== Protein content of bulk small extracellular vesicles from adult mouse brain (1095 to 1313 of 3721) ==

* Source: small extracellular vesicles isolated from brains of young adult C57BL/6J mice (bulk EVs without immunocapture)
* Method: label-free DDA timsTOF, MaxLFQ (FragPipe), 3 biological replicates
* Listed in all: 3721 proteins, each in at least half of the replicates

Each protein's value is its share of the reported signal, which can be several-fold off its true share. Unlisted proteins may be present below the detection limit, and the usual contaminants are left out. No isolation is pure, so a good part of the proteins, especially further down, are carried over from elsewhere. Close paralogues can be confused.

Valine--tRNA ligase (Vars1): 0.02%; Vesicle transport through interaction with t-SNAREs homolog 1B (Vti1b): 0.02%, usual location: early endosome membrane and late endosome membrane; ProSAAS (Pcsk1n): 0.02%, usual location: secreted and Golgi; 4-aminobutyrate aminotransferase, mitochondrial (Abat): 0.02%, usual location: mitochondrion; PI-PLC X domain-containing protein 3 (Plcxd3): 0.02%, usual location: cytoplasm; Phosphoserine aminotransferase (Psat1): 0.02%; Transferrin receptor protein 1 (Tfrc): 0.02%, usual location: cell membrane and melanosome; Dolichyl-diphosphooligosaccharide--protein glycosyltransferase subunit STT3A (Stt3a): 0.02%, usual location: endoplasmic reticulum; Astrocytic phosphoprotein PEA-15 (Pea15): 0.02%, usual location: cytoplasm; Syntaxin-8 (Stx8): 0.02%, usual location: membrane; Cysteine and glycine-rich protein 1 (Csrp1): 0.02%, usual location: nucleus; Cytochrome c1, heme protein, mitochondrial (Cyc1): 0.02%, usual location: mitochondrion; Nucleophosmin (Npm1): 0.02%, usual location: nucleus and nucleolus; Adenylate cyclase type 5 (Adcy5): 0.02%, usual location: cell membrane and cell projection; Complement C1q tumor necrosis factor-related protein 4 (C1qtnf4): 0.02%, usual location: secreted; Solute carrier family 12 member 9 (Slc12a9): 0.02%, usual location: cell membrane and lysosome; Transcriptional regulator protein Pur-beta (Purb): 0.02%, usual location: nucleus; CAAX prenyl protease 1 homolog (Zmpste24): 0.02%, usual location: endoplasmic reticulum and nucleus; Protein transport protein Sec61 subunit alpha isoform 1 (Sec61a1): 0.02%, usual location: endoplasmic reticulum; ATP-citrate synthase (Acly): 0.02%, usual location: cytoplasm and cytosol; Excitatory amino acid transporter 3 (Slc1a1): 0.02%, usual location: cell membrane and apical cell membrane; Calumenin (Calu): 0.02%, usual location: endoplasmic reticulum and Golgi; Signal peptidase complex catalytic subunit SEC11A (Sec11a): 0.02%, usual location: endoplasmic reticulum.
ADP-dependent glucokinase (Adpgk): 0.02%, usual location: secreted; Adenylate cyclase type 8 (Adcy8): 0.019%, usual location: cell membrane and basolateral cell membrane; Golgi apparatus protein 1 (Glg1): 0.019%, usual location: cell membrane and Golgi; Poly(rC)-binding protein 1 (Pcbp1): 0.019%, usual location: nucleus and cytoplasm; Protein NDRG3 (Ndrg3): 0.019%; Sodium/hydrogen exchanger 7 (Slc9a7): 0.019%, usual location: Golgi and recycling endosome membrane; Calpain-5 (Capn5): 0.019%; Serine/threonine-protein phosphatase 6 regulatory subunit 3 (Ppp6r3): 0.019%, usual location: cytoplasm and nucleus; Translocon-associated protein subunit alpha (Ssr1): 0.019%, usual location: endoplasmic reticulum; MARCKS-related protein (Marcksl1): 0.019%, usual location: cytoplasm and cytoskeleton; AP-3 complex subunit sigma-2 (Ap3s2): 0.019%, usual location: Golgi and cytoplasmic vesicle membrane; IST1 homolog (Ist1): 0.019%, usual location: cytoplasmic vesicle and cytoplasm; Leucine-rich repeat-containing protein 59 (Lrrc59): 0.019%, usual location: microsome membrane and endoplasmic reticulum; Ephrin type-B receptor 2 (Ephb2): 0.019%, usual location: cell membrane and cell projection; Long-chain-fatty-acid--CoA ligase 1 (Acsl1): 0.019%, usual location: mitochondrion and peroxisome; Vesicular acetylcholine transporter (Slc18a3): 0.019%, usual location: cytoplasmic vesicle and secretory vesicle; Copine-4 (Cpne4): 0.019%; Large neutral amino acids transporter small subunit 1 (Slc7a5): 0.019%, usual location: apical cell membrane and cell membrane; Ubiquitin carboxyl-terminal hydrolase 5 (Usp5): 0.019%, usual location: cytoplasm and stress granule; Large ribosomal subunit protein mL65 (Mrps30): 0.019%, usual location: mitochondrion; Leucine-rich repeat LGI family member 3 (Lgi3): 0.019%, usual location: secreted and cytoplasmic vesicle; Plexin-C1 (Plxnc1): 0.019%, usual location: membrane; Solute carrier family 12 member 6 (Slc12a6): 0.019%, usual location: cell membrane and basolateral cell membrane.
Tetratricopeptide repeat protein 7B (Ttc7b): 0.019%, usual location: cytoplasm and cytosol; Axonemal dynein light intermediate polypeptide 1 (Dnali1): 0.019%, usual location: cell projection and cilium; Ectonucleoside triphosphate diphosphohydrolase 1 (Entpd1): 0.019%, usual location: membrane and caveola; Small ribosomal subunit protein eS27 (Rps27): 0.019%, usual location: cytoplasm and nucleus; Protein-tyrosine kinase 2-beta (Ptk2b): 0.019%, usual location: cytoplasm and perinuclear region; PH and SEC7 domain-containing protein 3 (Psd3): 0.019%, usual location: cell membrane and cell projection; Sterol-4-alpha-carboxylate 3-dehydrogenase, decarboxylating (Nsdhl): 0.019%, usual location: endoplasmic reticulum and lipid droplet; Dihydropyrimidinase-related protein 5 (Dpysl5): 0.019%, usual location: cytoplasm; Low molecular weight phosphotyrosine protein phosphatase (Acp1): 0.019%, usual location: cytoplasm; CD63 antigen (Cd63): 0.019%, usual location: cell membrane and lysosome; Long-chain-fatty-acid--CoA ligase 4 (Acsl4): 0.019%, usual location: mitochondrion and peroxisome; Intermembrane lipid transfer protein VPS13C (Vps13c): 0.019%, usual location: mitochondrion and lipid droplet; Malectin (Mlec): 0.019%, usual location: endoplasmic reticulum; Phospholipid phosphatase-related protein type 1 (Plppr1): 0.019%, usual location: cell membrane and cell projection; Transmembrane protein 121B (Tmem121b): 0.019%; Asparagine--tRNA ligase, cytoplasmic (Nars1): 0.019%, usual location: cytoplasm; Adenosine 5'-monophosphoramidase HINT1 (Hint1): 0.019%, usual location: cytoplasm and nucleus; GPI-anchor transamidase component PIGS (Pigs): 0.019%, usual location: endoplasmic reticulum; Dynactin subunit 2 (Dctn2): 0.019%, usual location: cytoplasm and cytoskeleton; Biliverdin reductase A (Blvra): 0.019%, usual location: cytoplasm and cytosol; Vacuolar protein sorting-associated protein VTA1 homolog (Vta1): 0.019%, usual location: cytoplasm and endosome membrane; Cullin-1 (Cul1): 0.019%; Mechanosensitive cation channel TMEM63B (Tmem63b): 0.019%, usual location: cell membrane and endoplasmic reticulum.
Serine/threonine-protein kinase DCLK1 (Dclk1): 0.019%; Glutathione S-transferase 3, mitochondrial (Mgst3): 0.019%, usual location: mitochondrion; Guanine nucleotide-binding protein subunit beta-4 (Gnb4): 0.019%; Exocyst complex component 5 (Exoc5): 0.019%, usual location: cytoplasm and midbody; Vacuolar protein sorting-associated protein 52 homolog (Vps52): 0.019%, usual location: Golgi and endosome membrane; Coronin-1B (Coro1b): 0.019%, usual location: cytoplasm and cytoskeleton; Prelamin-A/C (Lmna): 0.019%, usual location: nucleus and nucleoplasm; Copine-9 (Cpne9): 0.019%; Choline/ethanolamine kinase (Chkb): 0.019%; Lysocardiolipin acyltransferase 1 (Lclat1): 0.019%, usual location: endoplasmic reticulum; Trafficking protein particle complex subunit 3 (Trappc3): 0.019%, usual location: Golgi and endoplasmic reticulum; Protein phosphatase 1E (Ppm1e): 0.019%, usual location: nucleus and cytoplasm; Integrin beta-2 (Itgb2): 0.019%, usual location: cell membrane and membrane raft; Thioredoxin (Txn): 0.019%, usual location: nucleus and cytoplasm; Thimet oligopeptidase (Thop1): 0.019%, usual location: cytoplasm; Polyisoprenoid diphosphate/phosphate phosphohydrolase PLPP6 (Plpp6): 0.019%, usual location: endoplasmic reticulum and nucleus; Alpha-actinin-2 (Actn2): 0.019%, usual location: cytoplasm and myofibril; S-adenosylmethionine synthase isoform type-2 (Mat2a): 0.019%; Tetraspanin-14 (Tspan14): 0.018%, usual location: cell membrane; Tissue factor (F3): 0.018%, usual location: membrane; Carbonyl reductase [NADPH] 1 (Cbr1): 0.018%, usual location: cytoplasm; Ceramide synthase 1 (Cers1): 0.018%, usual location: endoplasmic reticulum; ADP-ribose pyrophosphatase, mitochondrial (Nudt9): 0.018%, usual location: mitochondrion.
Major vault protein (Mvp): 0.018%, usual location: cytoplasm and nucleus; SLIT-ROBO Rho GTPase-activating protein 2 (Srgap2): 0.018%, usual location: cell membrane and cell projection; Septin-9 (Septin9): 0.018%, usual location: cytoplasm and cytoskeleton; Large ribosomal subunit protein P2 (Rplp2): 0.018%; Nuclear migration protein nudC (Nudc): 0.018%, usual location: cytoplasm and cytoskeleton; Transaldolase (Taldo1): 0.018%, usual location: nucleus and cytoplasm; Protein O-glucosyltransferase 1 (Poglut1): 0.018%, usual location: endoplasmic reticulum; Catenin alpha-1 (Ctnna1): 0.018%, usual location: cytoplasm and cytoskeleton; Trimeric intracellular cation channel type A (Tmem38a): 0.018%, usual location: sarcoplasmic reticulum membrane and nucleus; CXXC motif containing zinc binding protein (Czib): 0.018%; Glutamate carboxypeptidase 2 (Folh1): 0.018%, usual location: cell membrane; Neural cell adhesion molecule 2 (Ncam2): 0.018%, usual location: cell membrane; Nucleosome assembly protein 1-like 1 (Nap1l1): 0.018%, usual location: nucleus and cytoplasm; Guanylate cyclase soluble subunit beta-1 (Gucy1b1): 0.018%, usual location: cytoplasm; 26S proteasome non-ATPase regulatory subunit 7 (Psmd7): 0.018%; N-terminal Xaa-Pro-Lys N-methyltransferase 1 (Ntmt1): 0.018%, usual location: nucleus; 26S proteasome non-ATPase regulatory subunit 4 (Psmd4): 0.018%; Receptor-type tyrosine-protein phosphatase zeta (Ptprz1): 0.018%, usual location: cell membrane and secreted; Isocitrate dehydrogenase [NAD] subunit alpha, mitochondrial (Idh3a): 0.018%, usual location: mitochondrion; Na(+)/dicarboxylate cotransporter 3 (Slc13a3): 0.018%, usual location: cell membrane; 6-phosphogluconate dehydrogenase, decarboxylating (Pgd): 0.018%, usual location: cytoplasm; Arylsulfatase B (Arsb): 0.018%, usual location: lysosome and cell surface; 26S proteasome regulatory subunit 10B (Psmc6): 0.018%, usual location: cytoplasm and nucleus.
Ral GTPase-activating protein subunit alpha-1 (Ralgapa1): 0.018%, usual location: cytoplasm and nucleus; Dyslexia-associated protein KIAA0319 homolog (Kiaa0319): 0.018%, usual location: cell membrane and early endosome membrane; SPARC (Sparc): 0.018%, usual location: secreted and extracellular space; Glutaminyl-peptide cyclotransferase (Qpct): 0.018%, usual location: secreted; Complement component receptor 1-like protein (Cr1l): 0.018%, usual location: membrane; Epoxide hydrolase 1 (Ephx1): 0.018%, usual location: microsome membrane and endoplasmic reticulum; Testican-2 (Spock2): 0.018%, usual location: secreted and extracellular space; Annexin A1 (Anxa1): 0.018%, usual location: nucleus and cytoplasm; ADP/ATP translocase 2 (Slc25a5): 0.018%, usual location: mitochondrion and membrane; Glia maturation factor beta (Gmfb): 0.018%; Sodium/potassium-transporting ATPase subunit beta-1-interacting protein 4 (Nkain4): 0.018%, usual location: cell membrane; Dynamin-like GTPase OPA1, mitochondrial (Opa1): 0.018%, usual location: mitochondrion; Unconventional myosin-XVIIIa (Myo18a): 0.018%, usual location: Golgi and cytoplasm; D-dopachrome decarboxylase (Ddt): 0.018%, usual location: cytoplasm; Ciliary neurotrophic factor receptor subunit alpha (Cntfr): 0.018%, usual location: cell membrane; Radixin (Rdx): 0.018%, usual location: cell membrane and cytoplasm; COP9 signalosome complex subunit 3 (Cops3): 0.018%, usual location: cytoplasm and nucleus; DmX-like protein 2 (Dmxl2): 0.018%, usual location: cytoplasmic vesicle and secretory vesicle; G protein-regulated inducer of neurite outgrowth 1 (Gprin1): 0.018%, usual location: cell membrane and cell projection; Cullin-3 (Cul3): 0.018%, usual location: nucleus and Golgi; Nitric oxide synthase 1 (Nos1): 0.018%, usual location: cell membrane and sarcolemma; GTPase KRas (Kras): 0.018%, usual location: cell membrane and endomembrane system; Serine--tRNA ligase, cytoplasmic (Sars1): 0.018%, usual location: cytoplasm and nucleus.
Y-box-binding protein 1 (Ybx1): 0.018%, usual location: cytoplasm and nucleus; Plexin-A1 (Plxna1): 0.018%, usual location: cell membrane; Leptin receptor overlapping transcript-like 1 (Leprotl1): 0.018%, usual location: membrane; Platelet-activating factor acetylhydrolase (Pla2g7): 0.018%, usual location: secreted and extracellular space; Methionine aminopeptidase 2 (Metap2): 0.018%, usual location: cytoplasm; Proenkephalin-A (Penk): 0.018%, usual location: cytoplasmic vesicle and secretory vesicle; WD repeat and FYVE domain-containing protein 3 (Wdfy3): 0.018%, usual location: nucleus and cytoplasm; CDGSH iron-sulfur domain-containing protein 1 (Cisd1): 0.018%, usual location: mitochondrion; Aspartate aminotransferase, mitochondrial (Got2): 0.018%, usual location: mitochondrion and cell membrane; Talin-1 (Tln1): 0.017%, usual location: cell projection and ruffle membrane; Cyclin-dependent kinase 5 (Cdk5): 0.017%, usual location: nucleus and cytoplasm; Glutamate receptor ionotropic, delta-1 (Grid1): 0.017%, usual location: postsynaptic cell membrane; Voltage-dependent calcium channel subunit alpha-2/delta-3 (Cacna2d3): 0.017%, usual location: membrane; S-formylglutathione hydrolase (Esd): 0.017%, usual location: cytoplasm and cytoplasmic vesicle; Receptor-type tyrosine-protein phosphatase C (Ptprc): 0.017%, usual location: cell membrane and membrane raft; Potassium channel subfamily K member 1 (Kcnk1): 0.017%, usual location: cell membrane and recycling endosome; Serine/threonine-protein phosphatase PP1-alpha catalytic subunit (Ppp1ca): 0.017%, usual location: cytoplasm and nucleus; Beta-secretase 1 (Bace1): 0.017%, usual location: cell membrane and Golgi; Saccharopine dehydrogenase-like oxidoreductase (Sccpdh): 0.017%; ATP-dependent translocase ABCB1 (Abcb1a): 0.017%, usual location: cell membrane and apical cell membrane; Clathrin light chain A (Clta): 0.017%, usual location: cytoplasmic vesicle membrane and membrane; Heat shock 70 kDa protein 4L (Hspa4l): 0.017%, usual location: cytoplasm and nucleus; Protein phosphatase 1 regulatory subunit 7 (Ppp1r7): 0.017%, usual location: nucleus.
ATP-dependent RNA helicase A (Dhx9): 0.017%, usual location: nucleus and nucleoplasm; Protein LYRIC (Mtdh): 0.017%, usual location: endoplasmic reticulum and nucleus; Phospholipid-transporting ATPase ABCA3 (Abca3): 0.017%, usual location: endosome and multivesicular body membrane; Flotillin-2 (Flot2): 0.017%, usual location: cell membrane and membrane; Ubiquitin-conjugating enzyme E2 variant 2 (Ube2v2): 0.017%; Auxilin (Dnajc6): 0.017%, usual location: cytoplasmic vesicle and clathrin-coated vesicle; Trafficking protein particle complex subunit 1 (Trappc1): 0.017%, usual location: Golgi and endoplasmic reticulum; Alpha-1,3/1,6-mannosyltransferase ALG2 (Alg2): 0.017%, usual location: endoplasmic reticulum; Alcohol dehydrogenase class-3 (Adh5): 0.017%, usual location: cytoplasm; Small COPII coat GTPase SAR1A (Sar1a): 0.017%, usual location: endoplasmic reticulum and Golgi; Transmembrane 9 superfamily member 4 (Tm9sf4): 0.017%, usual location: membrane and Golgi; SEC14-like protein 2 (Sec14l2): 0.017%, usual location: cytoplasm and nucleus; Chronophin (Pdxp): 0.017%, usual location: cytoplasm and cytosol; FACT complex subunit SSRP1 (Ssrp1): 0.017%, usual location: nucleus and chromosome; Putative adenosylhomocysteinase 3 (Ahcyl2): 0.017%, usual location: cytoplasm and microsome; Lysosomal acid phosphatase (Acp2): 0.017%, usual location: lysosome; Aconitate hydratase, mitochondrial (Aco2): 0.017%, usual location: mitochondrion; Exportin-2 (Cse1l): 0.017%, usual location: cytoplasm and nucleus; Transmembrane protein 14C (Tmem14c): 0.017%, usual location: mitochondrion; Sodium-coupled neutral amino acid symporter 1 (Slc38a1): 0.017%, usual location: cell membrane; Nucleobindin-2 (Nucb2): 0.017%, usual location: cytoplasm and perikaryon; Elongation factor 1-beta (Eef1b): 0.017%; Plastin-1 (Pls1): 0.017%, usual location: cytoplasm and cell projection.
Synaptotagmin-2 (Syt2): 0.017%, usual location: cytoplasmic vesicle and secretory vesicle; Major facilitator superfamily domain-containing protein 4A (Mfsd4a): 0.017%, usual location: membrane; Glutamate decarboxylase 1 (Gad1): 0.017%; Dynein light chain roadblock-type 1 (Dynlrb1): 0.017%, usual location: cytoplasm and cytoskeleton; Cytochrome c oxidase subunit 5A, mitochondrial (Cox5a): 0.017%, usual location: mitochondrion; Desmoplakin (Dsp): 0.017%, usual location: cell junction and desmosome; Transthyretin (Ttr): 0.017%, usual location: secreted; Leucine-rich repeat transmembrane neuronal protein 4 (Lrrtm4): 0.017%, usual location: cell membrane and postsynaptic cell membrane; Glycerol-3-phosphate dehydrogenase [NAD(+)], cytoplasmic (Gpd1): 0.017%, usual location: cytoplasm; Synaptobrevin homolog YKT6 (Ykt6): 0.017%, usual location: cytoplasm and cytosol; Protein RUFY3 (Rufy3): 0.017%, usual location: cytoplasm and endomembrane system; Large ribosomal subunit protein eL22 (Rpl22): 0.017%, usual location: cytoplasm; Disintegrin and metalloproteinase domain-containing protein 22 (Adam22): 0.017%, usual location: cell membrane and cell projection; Exocyst complex component 2 (Exoc2): 0.017%, usual location: midbody and midbody ring; Cytochrome c oxidase subunit 7C, mitochondrial (Cox7c): 0.017%, usual location: mitochondrion; ERO1-like protein alpha (Ero1a): 0.017%, usual location: endoplasmic reticulum and Golgi; Endoplasmic reticulum metallopeptidase 1 (Ermp1): 0.017%, usual location: endoplasmic reticulum; NADP-dependent malic enzyme (Me1): 0.017%, usual location: cytoplasm; Farnesyl pyrophosphate synthase (Fdps): 0.017%, usual location: cytoplasm; Proteasome activator complex subunit 1 (Psme1): 0.017%; Eukaryotic translation initiation factor 4 gamma 1 (Eif4g1): 0.017%, usual location: cytoplasm and nucleus; Caveolin-2 (Cav2): 0.017%, usual location: nucleus and cytoplasm; Beta-hexosaminidase subunit beta (Hexb): 0.017%, usual location: lysosome and cytoplasmic vesicle.
Nucleoside diphosphate kinase A (Nme1): 0.017%, usual location: cytoplasm and nucleus; Tubulin beta-1 chain (Tubb1): 0.017%, usual location: cytoplasm and cytoskeleton; Glutathione S-transferase LANCL1 (Lancl1): 0.017%, usual location: cytoplasm and cell membrane; Noelin-3 (Olfm3): 0.017%, usual location: secreted and synapse; Proton-coupled zinc antiporter SLC30A1 (Slc30a1): 0.017%, usual location: cell membrane and basolateral cell membrane; Folate receptor alpha (Folr1): 0.017%, usual location: cell membrane and apical cell membrane; Disco-interacting protein 2 homolog A (Dip2a): 0.017%, usual location: cell membrane and mitochondrion; C-terminal-binding protein 1 (Ctbp1): 0.017%, usual location: cytoplasm and nucleus; Fatty-acid amide hydrolase 1 (Faah): 0.017%, usual location: endoplasmic reticulum and Golgi; 26S proteasome regulatory subunit 7 (Psmc2): 0.017%, usual location: cytoplasm; Unconventional myosin-VI (Myo6): 0.017%, usual location: Golgi and nucleus; NADH-cytochrome b5 reductase 3 (Cyb5r3): 0.017%, usual location: endoplasmic reticulum and mitochondrion.